PC 24:0

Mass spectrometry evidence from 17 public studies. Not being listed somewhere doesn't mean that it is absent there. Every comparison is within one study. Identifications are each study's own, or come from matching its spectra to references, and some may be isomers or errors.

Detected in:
blood serum (Homo sapiens) [4 studies]
blood plasma (Homo sapiens) [2 studies]
blood serum (Rattus norvegicus) [2 studies]
blood serum (Bos taurus) [1 study]
induced pluripotent stem cells (Homo sapiens) [1 study]
pluripotent stem cells (Homo sapiens) [1 study]
definitive endoderm (Homo sapiens) [1 study]
anterior foregut endoderm (Homo sapiens) [1 study]
lung progenitor cells (Homo sapiens) [1 study]
blood (Homo sapiens) [1 study]
blood serum (Mus musculus) [1 study]
kidney (Mus musculus) [1 study]
liver (Mus musculus) [1 study]
lung airways (Mus musculus) [1 study]
blood plasma (Mus musculus) [1 study]
lung (Mus musculus) [1 study]
blood serum (Oncorhynchus mykiss) [1 study]
blood plasma (Rattus norvegicus) [1 study]

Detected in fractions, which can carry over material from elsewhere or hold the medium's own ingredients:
endometrial mesenchymal stem cells, culture medium (Homo sapiens) [1 study]

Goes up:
plasma of mice bearing A375 human melanoma xenografts; LCT-MCT ketogenic diet vs control diet: 2.3× (n=10)
plasma of mice bearing WM3000 human melanoma xenografts; LCT-MCT ketogenic diet vs control diet: 2.9× (n=12)
plasma of mice bearing WM3311 human melanoma xenografts; long-chain triglyceride ketogenic diet vs control diet: 1.7× (n=10)
plasma of mice bearing WM3311 human melanoma xenografts; LCT-MCT ketogenic diet vs control diet: 2.9× (n=10); this study has 2 more such comparisons